NUDT3, diphosphoinositol-polyphosphate diphosphatase in Equus caballus

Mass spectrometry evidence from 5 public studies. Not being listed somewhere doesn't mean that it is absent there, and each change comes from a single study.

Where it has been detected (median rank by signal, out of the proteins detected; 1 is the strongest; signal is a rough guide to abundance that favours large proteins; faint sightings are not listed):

right atrium: no. 980 of 3900 (2 studies, 580 to 1400)
left ventricle: no. 950 of 3600 (2 studies, 530 to 1400)
right ventricle: no. 1400 of 4600 (1 study)
left atrium: no. 1500 of 3100 (3 studies, 550 to 1600)
superficial digital flexor tendon: no. 1900 of 4600 (1 study)
common digital extensor tendon: no. 1800 of 3800 (1 study)
deep digital flexor tendon: no. 2000 of 3900 (1 study)
myofibroblasts: no. 1900 of 3200 (1 study)